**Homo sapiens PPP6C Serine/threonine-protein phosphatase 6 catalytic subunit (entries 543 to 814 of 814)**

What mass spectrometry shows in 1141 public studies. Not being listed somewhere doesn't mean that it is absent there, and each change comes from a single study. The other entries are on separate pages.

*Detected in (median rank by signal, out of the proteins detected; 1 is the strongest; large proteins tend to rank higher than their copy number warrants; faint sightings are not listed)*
- MO3.13 cells | #1900 of 3200 (1 study)
- NLF cells | #2000 of 3600 (1 study)
- colon organoids | #2900 of 7500 (1 study)
- kidney tubules | #2300 of 5000 (1 study)
- pancreatic stellate cells | #2200 of 4200 (1 study)
- iPSC-derived cardiac cells | #2700 of 6800 (1 study)
- HEL92.1.7 cells | #2500 of 5800 (1 study)
- SK-N-SH cells (Homo sapiens with West Nile virus) | #1900 of 3200 (1 study)
- HepaRG cells | #1600 of 2400 (1 study)
- HFFF2 cells | #2700 of 6700 (1 study)
- A431/CCKBR cells | #2000 of 3500 (1 study)
- A375 cells | #2600 of 6100 (11 studies, middle half 2500 to 3200)
- SK-OV-3 cells | #2300 of 4900 (2 studies, 1800 to 2900)
- skin fibroblasts | #2200 of 4400 (7 studies, 1000 to 3400)
- heart left ventricle | #2800 of 6800 (2 studies, 2300 to 3200)
- jejunal enteroids | #2800 of 6700 (1 study)
- cholangiocytes | #2900 of 7500 (1 study)
- jejunal mucosa | #2700 of 6400 (1 study)
- skin | #2300 of 4700 (5 studies, 2200 to 3500)
- HD-MB03 cells | #2200 of 4300 (2 studies, 1500 to 3000)
- liver metastasis | #2800 of 7000 (1 study)
- brain | #2300 of 4500 (2 studies, 2000 to 2600)
- cerebellum | #2100 of 3800 (3 studies, 1700 to 2600)
- RERF-LC-KJ cells | #1900 of 3300 (1 study)
- hCMEC/D3 cells | #2500 of 5500 (2 studies, 560 to 4500)
- adipose-derived stem cells | #1900 of 3100 (1 study)
- cytotrophoblast progenitor cells | #1800 of 2900 (1 study)
- UMRC-2 cells | #1700 of 2400 (1 study)
- RC-K8 cells | #3000 of 7800 (1 study)
- SK-N-SH cells (Homo sapiens with Japanese encephalitis virus) | #1900 of 3200 (1 study)
- circulating osteoprogenitor cells | #1800 of 2900 (1 study)
- Huh-7 Lunet cells | #1800 of 2700 (1 study)
- cancer-associated fibroblasts | #2800 of 6700 (2 studies, 2000 to 3600)
- Panc 10.05 cells | #2500 of 5500 (1 study)
- testis | #2600 of 5700 (1 study)
- A549 cells (Homo sapiens with Severe acute respiratory syndrome coronavirus 2) | #2300 of 4500 (3 studies, 1400 to 2400)
- glioblastoma primary cells | #1900 of 3200 (1 study)
- LS174T cells | #2400 of 4700 (2 studies, 1600 to 3200)
- iPSC-derived cardioids | #2300 of 4600 (1 study)
- neural stem cells | #3200 of 8400 (2 studies, 2900 to 3400)
- VL-17A cells | #2700 of 6100 (1 study)
- right atrium | #2500 of 5200 (2 studies, 2400 to 2600)
- primary hepatocytes | #2600 of 5400 (2 studies, 2300 to 2800)
- patient-derived tumoroids | #2800 of 6600 (1 study)
- oral squamous cell carcinoma | #2300 of 4600 (1 study)
- KYSE-270 cells | #3200 of 8300 (1 study)
- KGN cells | #2400 of 4600 (2 studies, 1700 to 3000)
- diffuse intrinsic pontine glioma cells | #1800 of 2600 (1 study)
- UPMD2 cells | #2000 of 3200 (1 study)
- OCI-Ly1 cells | #3100 of 7900 (1 study)
- C3A cells | #2100 of 3400 (1 study)
- medulloblastoma tumor | #3200 of 8300 (1 study)
- SK-N-SH cells | #2000 of 3300 (1 study)
- ABC-1 cells | #2000 of 3300 (1 study)
- keratinocytes | #2300 of 4100 (6 studies, 1400 to 2800)
- HSC-6 cells | #2000 of 3200 (1 study)
- Huh7 xenograft tumor (Homo sapiens with Mus musculus) | #2400 of 4400 (1 study)
- differentiated neural progenitor cells | #2700 of 5900 (1 study)
- dental pulp stem cells | #2300 of 4400 (1 study)
- iPSC-derived podocytes | #2100 of 3400 (1 study)
- Tig120 fibroblasts | #2100 of 3500 (1 study)
- kidney | #2000 of 3200 (3 studies, 2000 to 2600)
- BT-20 cells | #2800 of 6000 (2 studies, 1900 to 3700)
- myocardium | #2800 of 6000 (1 study)
- HFF-1 cells (Homo sapiens with Human betaherpesvirus 5) | #2600 of 5100 (1 study)
- adrenal gland | #2900 of 6300 (3 studies, 1700 to 4000)
- skeletal muscle myotubes | #2100 of 3400 (2 studies, 2000 to 2200)
- A549-ACE2 cells (Homo sapiens with Severe acute respiratory syndrome coronavirus 2) | #2700 of 5700 (3 studies, 1200 to 3100)
- meibomian gland carcinoma cells | #2200 of 3800 (1 study)
- intermediate monocytes | #2300 of 4100 (1 study)
- A549-ACE2 cells (Homo sapiens with Severe acute respiratory syndrome-related coronavirus) | #2800 of 5700 (1 study)
- HFFF-TERT fibroblasts (Homo sapiens with Human betaherpesvirus 5) | #3100 of 7000 (2 studies, 2500 to 3600)
- HepAD38 cells | #2400 of 4400 (1 study)
- OVSAHO cells | #2600 of 5000 (1 study)
- hepatocyte spheroids | #2200 of 3400 (2 studies, 2100 to 2300)
- A549-ACE2 cells | #2800 of 5700 (3 studies, 1500 to 3400)
- colon mucosa | #2400 of 4200 (3 studies, 2300 to 2800)
- MDA-MB-231-LM2 cells | #2800 of 5600 (1 study)
- tumor pericytes | #2800 of 5600 (1 study)
- trophectoderm stem cells | #2100 of 3000 (1 study)
- frontal cortex | #2400 of 3900 (4 studies, 2100 to 3000)
- Expi293F cells | #2200 of 3400 (1 study)
- PeTa cells | #2300 of 3700 (1 study)
- hepatocytes | #2500 of 4300 (6 studies, 2000 to 2700)
- ERα-CALUX cells | #2600 of 4700 (1 study)
- exocrine pancreas parenchyma | #2900 of 5900 (1 study)
- placenta barrier model | #3200 of 7000 (1 study)
- THP-1 cells (Homo sapiens with Mycobacterium marinum) | #2100 of 3100 (1 study)
- prostate | #2600 of 4700 (2 studies, 1700 to 3500)
- occipital cortex | #2400 of 3800 (1 study)
- Hs 578T cells | #2900 of 5600 (2 studies, 2500 to 3300)
- pluripotent stem cells | #2900 of 5600 (1 study)
- OMM2.5 cells | #2300 of 3400 (1 study)
- JHOC-5 cells | #3300 of 6900 (2 studies, 2000 to 4500)
- right atrial appendage | #2500 of 3900 (1 study)
- cardiac microtissue | #2300 of 3300 (1 study)
- tumor | #3100 of 6200 (1 study)
- skeletal muscle | #2700 of 4700 (3 studies, 2100 to 2900)
- vertebra | #3000 of 5700 (1 study)
- stratum corneum | #2400 of 3500 (1 study)
- aortic smooth muscle cells | #2900 of 5300 (1 study)
- dermal microvascular endothelial cells | #3300 of 6700 (2 studies, 2800 to 3700)
- high-grade glioma | #2700 of 4600 (1 study)
- HCT-15 cells | #3100 of 5900 (2 studies, 1700 to 4400)
- iPSC-derived myoblasts | #3000 of 5700 (1 study)
- endometrium | #2500 of 4000 (1 study)
- SU.86.86 cells | #3600 of 7900 (1 study)
- urinary bladder | #2700 of 4600 (1 study)
- breast tumor | #2500 of 3700 (4 studies, 2000 to 2700)
- bone marrow | #2500 of 3800 (2 studies, 1300 to 3800)
- iPSC-derived astrocytes | #3400 of 6900 (3 studies, 2300 to 4200)
- left ventricle | #3200 of 6200 (3 studies, 2500 to 3400)
- acute myeloid leukemia cells | #2700 of 4300 (1 study)
- bronchial epithelial cells (Homo sapiens with Severe acute respiratory syndrome coronavirus 2) | #3000 of 5400 (1 study)
- brainstem | #2600 of 4000 (1 study)
- HFFF-TERT fibroblasts (Homo sapiens with human cytomegalovirus) | #3200 of 5800 (1 study)
- SK-BR-3 cells | #3100 of 5600 (1 study)
- liver spheroids | #3200 of 5900 (1 study)
- adipocytes | #2500 of 3700 (2 studies, 2100 to 3000)
- bronchial epithelial cells (Homo sapiens with Severe acute respiratory syndrome-related coronavirus) | #3100 of 5400 (1 study)
- premotor cortex | #2500 of 3700 (1 study)
- femoral artery | #2500 of 3600 (1 study)
- fibroblasts (Homo sapiens with Human betaherpesvirus 5) | #3500 of 6900 (1 study)
- rectal cancer | #2700 of 4000 (1 study)
- epidermis of skin equivalent | #2600 of 3700 (1 study)
- bone marrow mesenchymal stromal cells | #3200 of 5800 (1 study)
- bronchial epithelial cells | #3100 of 5500 (1 study)
- entorhinal cortex | #3000 of 4800 (1 study)
- RH36 cells | #2800 of 4300 (1 study)
- skull | #3100 of 5100 (1 study)
- subcutaneous adipose tissue | #3000 of 4800 (2 studies, 2300 to 3800)
- Burkitt lymphoma tumor | #3100 of 4900 (1 study)
- occipital artery | #2900 of 4200 (1 study)
- HSMM-C3 cells | #2800 of 4100 (1 study)
- temporal cortex | #3300 of 5300 (1 study)
- AMO-1 cells | #3200 of 5300 (1 study)
- pancreas | #3500 of 6200 (3 studies, 2400 to 3800)
- pancreatic stroma | #3300 of 5300 (1 study)
- substantia nigra | #3200 of 5000 (2 studies, 2900 to 3500)
- metastatic pancreatic ductal adenocarcinoma tumor | #3800 of 7000 (1 study)
- kidney tubulointerstitium | #3800 of 6800 (1 study)
- CA1 region of hippocampus | #3500 of 5300 (1 study)
- tonsil | #3400 of 5000 (1 study)
- A375R cells | #3700 of 5600 (1 study)
- hippocampus | #3600 of 5300 (1 study)
- synovial fibroblasts | #3800 of 6000 (1 study)
- low-grade serous ovarian carcinoma cell lines | #3700 of 5500 (1 study)
- MFM223 and MDA-MB-231 cells | #4200 of 6900 (1 study)
- N/TERT-1 keratinocytes | #4200 of 6900 (1 study)
- Flp-In T-REx 293 cells | #4700 of 8300 (1 study)
- proximal tubular epithelial cells | #4300 of 6400 (1 study)

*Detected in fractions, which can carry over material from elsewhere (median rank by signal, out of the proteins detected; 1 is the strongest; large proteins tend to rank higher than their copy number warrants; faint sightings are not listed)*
- SHEP21N cells, membranes | #550 of 3200 (1 study)
- BLaER1 cells, chromatin | #720 of 4800 (1 study)
- rhabdomyosarcoma cells, membranes | #800 of 4500 (1 study)
- IMR-90 cells, soluble fraction | #1000 of 7100 (1 study)
- IMR-90 cells, insoluble fraction | #1000 of 7300 (1 study)
- fibroblasts, cytosol | #960 of 6100 (1 study)
- MDA-MB-231 cells, cytosol | #800 of 4200 (1 study)
- fibroblasts, cytosol (Homo sapiens with Murine respirovirus) | #980 of 5900 (1 study)
- K562 cells, NP-40-soluble fraction | #1000 of 5400 (1 study)
- KE-37 cells, centrosomes | #810 of 3000 (1 study)
- Jurkat cells, extracellular vesicles | #960 of 4100 (2 studies, 730 to 1200)
- engineered vascular tissue, soluble extract | #1400 of 8100 (1 study)
- Huh7 cells, cytoplasm | #1200 of 5700 (1 study)
- HEK293F cells, cytoplasm | #1200 of 5700 (1 study)
- HEK293 cells, cytosol | #950 of 3500 (1 study)
- LS1034 cells, culture medium | #1300 of 5700 (1 study)
- A549 cells, late endosomes (Homo sapiens with Influenza A virus) | #1500 of 7200 (1 study)
- SW480 cells, culture medium | #1300 of 5100 (1 study)
- LAPC-4 cells, extracellular vesicles | #1400 of 5600 (1 study)
- engineered vascular tissue, ECM-enriched extract (guanidine) | #1800 of 7800 (1 study)
- cerebral cortex, synaptoneurosomes | #1600 of 5400 (1 study)
- foreskin fibroblasts, cytoplasm | #1700 of 5900 (1 study)

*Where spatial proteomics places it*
- cytosol | U2OS cells, Flp-In 293 cells, HEK293 cells, SGBS preadipocytes, THP-1 cells, iNeurons, iPSC-CMs, CFBE41o- cells, A549 cells

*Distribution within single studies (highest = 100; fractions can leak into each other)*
- EBV B lymphoblastoid cells cell surface 100, BEL-1 cells cell surface 66, REH cells cell surface 64, KOPN-8 cells cell surface 63, down to BV-173 cells cell surface 28
- MV4-11 cells 100, KG-1a cells 96, HL-60 cells 92, SD-1 cells 89, down to HEL92.1.7 cells 48
- Hep3B cells 100, SNU-387 cells 78, Huh7 cells 78, PH5CH hepatocytes 69, down to HepG2 cells 39
- NCI-H1975 cells 100, Jurkat cells 86, BLM cells 80, LPS141 cells 75, down to K562 cells 45
- HPAC cells 100, MIA PaCa-2 cells 99, SW1990 cells 94, PANC-1 cells 93, down to Panc 10.05 cells 52
- Hep3B cells 100, SNU-387 cells 78, Huh7 cells 78, PH5CM-LTb1 cells 76, down to HepG2 cells 39
- fractions of MDA-MB-231 cells: small extracellular vesicles 100, blebbisomes 76, motile vesicles 60, large extracellular vesicles 44

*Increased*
- BT-549 triple-negative breast cancer cells vs non-tumorigenic MCF-10A cells — human BT-549 breast cancer cells vs human MCF-10A breast epithelial cells — 1.9-fold (n=9)
- SARS-CoV-2 infection (24 h) vs mock — human Calu-3 cells — 1.5-fold (n=3)
- cortical organoids (BrainPhys medium) vs undifferentiated iPSCs — 10-week cortical organoids differentiated from human induced pluripotent stem cells vs human induced pluripotent stem cells (UCLiOO017-A-1 line) — 1.7-fold (n=3)
- MG132 vs DMSO in cysteine-free medium — human HEK293T cells — 2.4-fold (n=4)
- HNF4A DNA-binding domain deletion vs wild type, at day 16 — immature hepatocytes (day 16 of differentiation) derived from human embryonic stem cells — 1.5-fold (n=4)
- day 1 vs day 0 of neuronal differentiation — H9 human embryonic stem cells differentiating into induced neurons by NGN2 induction — 1.8-fold (n=2)
- day 2 vs day 0 of neuronal differentiation — H9 human embryonic stem cells differentiating into induced neurons by NGN2 induction — 1.7-fold (n=2)
- day 4 vs day 0 of neuronal differentiation — H9 human embryonic stem cells differentiating into induced neurons by NGN2 induction — 1.5-fold (n=2)
- day 6 vs day 0 of neuronal differentiation — H9 human embryonic stem cells differentiating into induced neurons by NGN2 induction — 1.3-fold (n=2); this study has 4 more such comparisons
- iPSC 201B7 vs parental dermal fibroblasts — human induced pluripotent stem cells 201B7 vs human dermal fibroblasts HDF1388 in culture — 1.7-fold (n=3)
- ATP6V1E1 knockdown vs non-targeting control — lysosomes isolated by Lyso-IP from human K562 CRISPRi cells (total lysosomal extract) — 1.3-fold (n=3)
- differentiation day 4 (96 h) vs proliferating myoblasts (day -1) — immortalized human KM155C25 skeletal muscle satellite cells — 1.4-fold (n=3)
- MDA-MB-231 triple-negative breast cancer cells vs non-tumorigenic MCF-10A cells — human MDA-MB-231 breast cancer cells vs human MCF-10A breast epithelial cells — 2.5-fold (n=9)
- 2 days after wounding vs 1 day after wounding — full-thickness skin biopsies from leg wounds of healthy older adults — 1.5-fold (n=14)
- periprosthetic joint infection vs non-infectious arthroplasty failure — sonicate fluid from arthroplasty components removed at revision surgery from people — 2.3-fold (n=24)
- Semliki Forest virus infection vs mock — human THP-1 cells — 1.9-fold (n=4)

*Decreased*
- ITM2B knockdown vs control — migrasomes purified from human 786-O renal carcinoma cells — 1.9-fold (n=3)
- SARS-CoV-2 infection vs mock — primary human brain astrocytes cultured from healthy cortical tissue — 1.3-fold (n=3)
- HIV-1 and SARS-CoV-2 co-infection vs mock — primary human brain astrocytes cultured from healthy cortical tissue — 1.5-fold (n=3)
- EBV infection (7 days) vs uninfected — primary B cells isolated from human peripheral blood and cultured — 1.3-fold (n=3)
- MRPS31 knockout vs wild type — human HEK293 cells — 2-fold (n=4)
- narciclasine (24 h) vs DMSO — human HMC3 microglial cells — 1.7-fold (n=3)
- Torin2 (24 h) vs DMSO — human HMC3 microglial cells — 1.6-fold (n=3)
- day 5 vs day 3 of doxycycline-induced NGN3 differentiation — human NGN3-inducible iPSC-derived neurons (NGN3m line) differentiated in culture — 1.5-fold (n=3)
- day 7 of differentiation vs day 0 iPSCs — human Ff-I01 iPSCs differentiated into hepatocyte-like cells in 2D culture — 2.4-fold (n=3)
- day 9 of differentiation vs day 0 iPSCs — human Ff-I01 iPSCs differentiated into hepatocyte-like cells in 2D culture — 3-fold (n=3)
- day 11 of differentiation vs day 0 iPSCs — human Ff-I01 iPSCs differentiated into hepatocyte-like cells in 2D culture — 3.1-fold (n=3)
- day 13 of differentiation vs day 0 iPSCs — human Ff-I01 iPSCs differentiated into hepatocyte-like cells in 2D culture — 3.6-fold (n=3); this study has 2 more such comparisons
- chronic BRAF-inhibitor resistant vs parental, both DMSO-treated — human K029A melanoma cells — 1.6-fold (n=3)
- co-culture with neural progenitor cells vs spheroids alone — human MCF-7 breast cancer cells FACS-sorted from 3D spheroids — 1.4-fold (n=4)
- doxycycline-induced EWSR1-FLI1 knockdown vs untreated — human MHH-ES-1 Ewing sarcoma cells with doxycycline-inducible EWSR1-FLI1 shRNA — 1.6-fold (n=3)
- 500 nM brequinar (7 days) vs DMSO — human PaTu-8902 pancreatic cancer cells — 1.7-fold (n=3)
- 5 uM brequinar (7 days) vs DMSO — human PaTu-8902 pancreatic cancer cells — 1.5-fold (n=3)
- differentiated vs undifferentiated, wild type — human SH-SY5Y neuroblastoma cells — 2-fold (n=3)
- retinoic acid in 10% FBS for 6 days vs undifferentiated — human SH-SY5Y neuroblastoma cells — 1.5-fold (n=3)
- FB23-2 (8 µM, 24 h) vs DMSO — patient-derived SU-DIPGXIII diffuse midline glioma cells — 2-fold (n=3)
- oxaliplatin vs untreated, both with OGT knockdown — human SW620 colorectal cancer cells — 2.7-fold (n=3)
- Sertoli cell only syndrome vs obstructive azoospermia with normal spermatogenesis — formalin-fixed paraffin-embedded testis biopsies from men with azoospermia — 3.4-fold (n=9)
- PMA-differentiated M0 macrophages vs undifferentiated THP-1 monocytes — PMA-differentiated human THP-1 macrophages vs human THP-1 cells — 1.7-fold (n=3)
- temozolomide for 6 days vs untreated — human U251 glioblastoma cells under continuous temozolomide treatment — 1.5-fold (n=5)

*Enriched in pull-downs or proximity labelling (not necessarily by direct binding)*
- FLAG-RSK3 pull-down vs empty FLAG vector pull-down — anti-FLAG pull-downs from human 293GP cells — 6-fold (n=3)
- V5-CT45 pull-down vs V5 alone — anti-V5 pull-downs from human COV318 ovarian cancer cells — quantified only in COV318 V5-CT45 (n=3)
- Sid bait pull-down vs resin without bait, monensin-treated cells — Sid-bait resin pull-downs from human cultured cells — quantified only in monensin, Sid (n=3)
- RAF1 catalytic domain-TurboID vs GFP-TurboID, both in full medium — streptavidin pull-downs of biotinylated proteins from human cells with doxycycline-inducible TurboID fusions — 2.1-fold (n=3)
- RAF1 catalytic domain-TurboID vs GFP-TurboID, both amino acid starved for 30 min — streptavidin pull-downs of biotinylated proteins from human cells with doxycycline-inducible TurboID fusions — 2.5-fold (n=3)
- biotin labeling vs no biotin, both after bafilomycin A1 pretreatment — streptavidin pull-downs from human cells expressing miniTurbo-OPTN-GFP — 7-fold (n=4)
- PLK1-3HA pull-down vs control pull-down — anti-HA pull-downs from human cultured cells arrested in mitosis with nocodazole and treated with BI-2536 — 30-fold (n=6)
- FLAG-MAPK1 pull-down vs empty vector pull-down — anti-FLAG pull-downs from human HCT116 colon cancer cells — 2.5-fold (n=6)
- wild-type Sec61b pull-down vs control pull-down — Sec61b pull-downs from human HEK293 cells — 11-fold (n=2)
- wild-type Sec61b pull-down with ER stress-inducing drug vs control pull-down — Sec61b pull-downs from human HEK293 cells — 13-fold (n=2)
- FLAG-PYROXD1 pull-down vs parental control, with NADP+ — anti-FLAG immunoprecipitates from human HEK293 cells expressing FLAG-PYROXD1 vs anti-FLAG immunoprecipitates from human HEK293 cells (parental) — 2.2-fold (n=3)
- RNPS1 RRM-TurboID vs NLS-TurboID control — streptavidin pull-downs of biotinylated proteins from human HEK293 Flp-In T-REx cells expressing FLAG-TurboID constructs — quantified only in RNPS1 RRM (n=4)
- FLAG-POLR3B wild type pull-down vs empty FLAG vector, both with riluzole — anti-FLAG pull-downs from human HEK293 cells transfected with FLAG-tagged constructs — quantified only in WT riluzole (n=3)
- FLAG-POLR3B R103H pull-down vs empty FLAG vector, both with riluzole — anti-FLAG pull-downs from human HEK293 cells transfected with FLAG-tagged constructs — quantified only in R103H riluzole (n=3)
- RAB5C-SAMM50 split-TurboID vs SAMM50 C-terminal half alone, steady state — streptavidin pull-downs of biotinylated proteins from human HEK293 cells expressing split-TurboID constructs — quantified only in RAB5C-SAMM50 split (n=3)
- anti-CCT3 IP vs mock IgG IP, cytoplasmic fraction — pull-downs from the cytoplasmic fraction of DSP-crosslinked human HEK293-F cells — quantified only in cytoplasm CCT3 (n=4)
- Halo-SAP25 1-200 pull-down vs Halo alone — Halo-tag affinity purifications from transiently transfected human 293T cells — quantified only in SAP25 1-200 (n=2)
- Halo-SAP25 del110-119 pull-down vs Halo alone — Halo-tag affinity purifications from transiently transfected human 293T cells — quantified only in SAP25 del110-119 (n=3)
- TwinStrep-AMPK alpha1 pull-down vs vector control pull-down — Strep affinity pull-downs from human HEK293T cells — 5.8-fold (n=3)
- FLAG-SCRIB pull-down vs control pull-down — anti-FLAG pull-downs from human HEK293T cells — 9.8-fold (n=9)
- PSMA4-BirA* pull-down vs BirA* alone — streptavidin pull-downs from human HEK293T (Flp-In T-REx 293) cells with tetracycline-induced expression of the biotin ligase BirA*, grown with biotin — 2.4-fold (n=4)
- HA-NS1 (F103/M106, G184) pull-down vs untransfected control — anti-HA pull-downs from human HEK293T cells — 9.2-fold (n=4)
- TurboID::SQSTM1 pull-down vs TurboID alone — streptavidin pull-downs of biotinylated proteins from human HEK-293T cells transduced with lentiviral constructs — 3.9-fold (n=4)
- FLAG-SpCas9 EAAE mutant pull-down vs FLAG empty vector — anti-FLAG pull-downs from human HEK293T cells — 3.8-fold (n=2)
- HA-FBXO31(ΔF-box, D334N) pull-down vs no-bait control, untreated cells — anti-HA pull-downs from FBXO31-knockout human HEK293T cells expressing HA-FBXO31(ΔF-box, D334N) vs FBXO31-knockout human HEK293T cells without HA-tagged bait, anti-HA pull-downs — quantified only in D334N IP (n=3)
- AIFM1-HA pull-down vs mock — anti-HA pull-downs from human HEK293T AIFM1 knockout cells — quantified only in AIFM1-HA (n=4)
- Flag-p62 pull-down vs empty vector pull-down — anti-Flag pull-downs from human HEK293T cells — 45-fold (n=3)
- FLAG-BAD pull-down vs empty vector pull-down — anti-FLAG pull-downs from human HKE3 colon cancer cells — 5.4-fold (n=6)
- FLAG-SOCS1 pull-down vs empty vector pull-down — anti-FLAG pull-downs from human HKE3 cells — 2.8-fold (n=6)
- V5-CT45 pull-down vs V5 alone — anti-V5 pull-downs from human OVCAR5 ovarian cancer cells — quantified only in OVCAR5 V5-CT45 (n=3)
- HSP27 immunoprecipitation vs beads-only control — anti-HSP27 immunoprecipitations from human PC-3 prostate cancer cells — 3.3-fold (n=3)
- GFP-WDR34 wild type pull-down vs GFP alone — GFP-Trap pull-downs from human RPE1 WDR34 knockout cells stably expressing GFP-tagged proteins — 2.1-fold (n=2)
- BRCA1 lacking exon 11 pull-down vs empty vector pull-down — anti-TY-1 pull-downs from human RPE1 hTERT TP53-/- BRCA1-/- cells with dox-inducible BRCA1 constructs — quantified only in BRCA1 delta11 (n=3)
- HA-FLAG-CCNF pull-down vs HA-FLAG-TBC1D7 pull-down — anti-HA pull-downs from human SH-SY5Y cells stably expressing HA-FLAG-tagged proteins — 4.5-fold (n=3)
- SLAP-Flag pull-down vs control pull-down — anti-Flag pull-downs from human SW620 colorectal cancer cells — 4.1-fold (n=3)
- vIRF1 AAA mutant pull-down vs GFP pull-down — anti-Strep pull-downs from KSHV-infected human TREx-BCBL1-RTA cells expressing strep-tagged proteins — quantified only in vIRF1 AAA (n=2)
- anti-SUMO2/3 IP vs control IgG IP, in wild-type cells — immunoprecipitates from human U2OS cells — 2.2-fold (n=3)
- anti-SUMO2/3 IP vs control IgG IP, in SENP3 knockout cells — immunoprecipitates from human U2OS cells — 4.1-fold (n=3)

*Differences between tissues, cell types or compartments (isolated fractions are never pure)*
- late vs early endosomes, infected without amphotericin B — Homo sapiens A549 cells — 1.9-fold higher (n=3)
- nucleus vs cytosol, resting cells — Homo sapiens CD4+ T cells — 3.9-fold lower (n=3)
- membrane/organelle fraction vs cytosol, resting cells — Homo sapiens CD4+ T cells — 2.6-fold lower (n=3)
- supermeres vs extracellular vesicle pellet, 3D culture — conditioned medium of human DiFi colorectal cancer cells — 3.8-fold lower (n=3)
- embryonic stem cells vs foreskin fibroblasts — Homo sapiens — 1.5-fold higher (n=3)
- nuclear fraction vs cytoplasmic fraction — Homo sapiens HEK293F cells — 2.9-fold lower (n=4)
- HepG2 cells vs PH5CH hepatocytes — Homo sapiens — 1.8-fold lower (n=3)
- neurites vs somata, wild-type ZNF804A — Homo sapiens iPSC-derived cortical neurons — 1.7-fold higher (n=5)
- MoVes vs small EVs — extracellular vesicles from human MDA-MB-231 breast cancer cells — 1.6-fold lower (n=3)
- nucleus vs cytosol — human neural stem cells — 1.9-fold lower (n=4)
- skull vs pelvis — Homo sapiens — 1.9-fold lower (n=15)

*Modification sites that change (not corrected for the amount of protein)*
- Y95 phosphorylation (O00743): DYRK1A(WT)-SFB overexpression vs parental — human RPE-1 retinal pigment epithelial cells — 1.4-fold higher (n=4)
- Y95 phosphorylation (O00743): kinase-dead DYRK1A(K188R)-SFB vs wild-type DYRK1A-SFB overexpression — human RPE-1 retinal pigment epithelial cells — 1.4-fold lower (n=4)